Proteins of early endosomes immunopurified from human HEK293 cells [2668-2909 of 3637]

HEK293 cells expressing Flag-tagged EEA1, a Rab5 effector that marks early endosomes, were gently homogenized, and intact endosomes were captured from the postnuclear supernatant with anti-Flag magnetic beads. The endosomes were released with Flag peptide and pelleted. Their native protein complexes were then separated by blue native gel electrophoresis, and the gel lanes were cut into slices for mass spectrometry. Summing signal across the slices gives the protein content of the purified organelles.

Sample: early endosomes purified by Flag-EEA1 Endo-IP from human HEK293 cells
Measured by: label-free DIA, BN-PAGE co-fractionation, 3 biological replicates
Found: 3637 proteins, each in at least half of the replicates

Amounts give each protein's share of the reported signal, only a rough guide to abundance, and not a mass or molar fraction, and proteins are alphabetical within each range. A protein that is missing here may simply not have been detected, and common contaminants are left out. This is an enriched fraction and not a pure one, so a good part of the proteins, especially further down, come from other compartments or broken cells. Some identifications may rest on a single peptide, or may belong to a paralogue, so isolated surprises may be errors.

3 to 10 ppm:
ABCE1
ABHD11
ACAD11
ACADS
ACADSB
ACE
ACLY
ACOT2/ACOT1
ACOT9
ACOX1
ADD3
AKAP5
AKR1A1
ALDH6A1
ALG6
ALMS1
ANK2
APH1B
APPL1
ARHGEF12
ASB6
ASS1
ATP8A2
ATP8B1/ATP8B2/ATP8B4/…
ATPAF1
ATRNL1
BOLA2
BZW1
C1S
CA2
CAB39
CAPN1
CCDC51
CCDC8
CCM2
CD68
CDH3
CDON
CHODL
CHST10
CKAP5
CLDN6
CLPTM1
CMBL
CPA4
CRISPLD1
CSPG5
CST6
CTSS
CUEDC1
CYP2A6/CYP2A7
DDAH1
DDRGK1
DDX56
DENND10P1/DENND10
DHTKD1
DHX15
DIP2A/DIP2C
DNAJA3
DPP3
DTYMK
DYNLL1
EFR3B
EIF4G1
EMC3
EMC8
ERBB4
ESD
EXOC4
FAM136A
FRAS1
FTCD
FZD5
G6PD
GALNT6
GEMIN4
GEMIN5
GLOD4
GNAO1
GOLIM4
GPR27
GPR89A/GPR89B
GRHPR
GSK3A
GSK3B
GSPT1
H1-10
HAGH
HDHD3
HLA-DMA
HLX
HMGB2
HMGCS1
HNRNPC
HYAL2
IARS1
IDUA
IFITM2
IL6R
IMPA1
INAFM2
IPO7
ITGA9
JAGN1
JKAMP
JOSD1
KCNJ4
KCTD12
KIAA2013
KITLG
KYAT3
LAMA5
LAYN
LMNB2
LPCAT1
LSM6
LYRM7
MACROH2A1
MAP7D3
MAPKAP1
MARVELD2
MOB1B/MOB1A
MRPL37
MRPS22
MRPS5
MT-ND6
MTAP
MTX1
MXRA7
MYDGF
NCKAP5L
NDRG4
NDST1
NDUFA6
NDUFB5
NIPSNAP3A
NPTX2
NTPCR
NUDT5
OLA1
ORMDL2/ORMDL3/ORMDL1
PALS2
PARK7
PCBD1
PCDH1
PCNA
PCOLCE2
PDE9A
PFKL
PIGS
PIP4K2A
PKD1
PLEKHM2
POLDIP2
PPARGC1A
PPM1L
PPP5C
PRKAA1
PRKAR2B
PRRT3
PSG11/PSG8
PSMC4
PSMD1
PYCR3
QSER1
RABAC1
RASA3
RAVER1
RBM17
RDH12
REXO2
RFC4
RHBDF2
RORC
RPL10
RPL15
RPL18A
RPL7A
RPRM
S100A14
SAR1B
SARS2
SCO2
SECTM1
SEPTIN2
SEPTIN7
SFXN2
SH3GL1
SLC22A3
SLC35G1
SLC37A4
SLC38A3
SLC9A1
SLCO2A1
SMARCC2
SMARCD2/SMARCD1
SMURF1
SND1
SNRNP200
SNRPB2
SORCS2
SPCS1
SPG11
SPRY3
STOML1
SVIL
TCOF1
TKT
TLL1/BMP1/TLL2
TMEM171
TMEM185A
TMEM245
TMEM38B
TMOD1
TMOD2
TNC
TNFRSF19
TNPO1
TOR1AIP1
TPM4
TSKU
TXNIP
UBAC2
UBE2L3
UBE2M
UBE2V2
UGGT2/UGGT1
USP14
USP25
USP39
VAX1/VAX2
VIPR1
VSIR
WARS1
WASF1
WDR11
WDR13
YARS2
YIF1A
YME1L1
ZDHHC13
ZRANB2